## Pseudomonas putida estB, Carboxylesterase [Q88NB6]

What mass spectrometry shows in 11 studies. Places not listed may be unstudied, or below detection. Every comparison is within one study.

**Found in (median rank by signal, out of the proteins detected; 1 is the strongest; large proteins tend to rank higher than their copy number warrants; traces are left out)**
  cultured cells; rank 1200 of 2100 (10 studies, middle half 1100 to 1300)

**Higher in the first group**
  gacA deletion vs parent strain, in engineered Pseudomonas putida KT2440 strain 2162 cells: 2.6-fold (n=4)
  CRISPRi PP_0368+PP_0751+PP_0812 vs control strain, in Pseudomonas putida KT2440 CRISPRi strains engineered for isoprenol production: 1.6-fold (n=3)

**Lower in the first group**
  48 h vs 8 h in deepwell plates, in Pseudomonas putida KT2440 engineered strain 2595: 1.7-fold (n=3)